# MMP2 72 kDa type IV collagenase in Gallus gallus

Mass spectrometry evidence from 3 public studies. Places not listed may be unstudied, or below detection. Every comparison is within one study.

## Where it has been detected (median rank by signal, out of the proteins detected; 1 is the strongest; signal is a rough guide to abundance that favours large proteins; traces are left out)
• bursa of Fabricius (Gallus gallus with Reticuloendotheliosis virus) [#2200 of 5600 (1 study)]
• DF-1 cells (Gallus gallus with Infectious bursal disease virus) [#1800 of 2900 (1 study)]
• DF-1 cells [#2000 of 2800 (1 study)]

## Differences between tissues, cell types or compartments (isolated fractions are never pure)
• migrasomes (collagen) vs cell body [Gallus gallus embryo cells]: 3.3× higher (n=3)
• migrasomes (trypsin) vs cell body [Gallus gallus embryo cells]: 2.6× higher (n=2)